Title: Secretory carrier-associated membrane protein 1 (SCAMP1), Sus scrofa

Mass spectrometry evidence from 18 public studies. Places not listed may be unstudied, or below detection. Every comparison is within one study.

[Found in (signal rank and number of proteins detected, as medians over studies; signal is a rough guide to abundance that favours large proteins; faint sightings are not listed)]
pituitary gland [no. 540 of 6400 (1 study)]
retina [no. 260 of 650 (1 study)]
granulosa cells [no. 940 of 4300 (1 study)]
caudate nucleus [no. 1000 of 5100 (1 study)]
pancreas [no. 1300 of 6500 (2 studies, 1100 to 1400)]
heart left ventricle [no. 1100 of 3500 (1 study)]
glomerulus [no. 680 of 1400 (1 study)]
cerebral cortex [no. 1300 of 4600 (1 study)]
IPEC-J2 cells [no. 920 of 2000 (1 study)]
pancreatic ductal organoids [no. 1900 of 8300 (1 study)]
adenohypophysis [no. 1200 of 2600 (1 study)]
IPEC-J2 cells (Sus scrofa with Salmonella enterica) [no. 1300 of 2100 (1 study)]
kidney [no. 1700 of 3300 (1 study)]
WSL cells [no. 1800 of 3300 (2 studies)]
anterior pituitary cells [no. 2900 of 6400 (1 study)]
endometrium [no. 2600 of 5100 (1 study)]
lung [no. 3500 of 6100 (1 study)]

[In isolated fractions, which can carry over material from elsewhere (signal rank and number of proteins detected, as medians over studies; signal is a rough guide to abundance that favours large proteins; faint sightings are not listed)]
gastric parietal cells, tubulovesicles [no. 91 of 2400 (1 study)]
gastric parietal cells, stimulation-associated vesicles [no. 390 of 2400 (1 study)]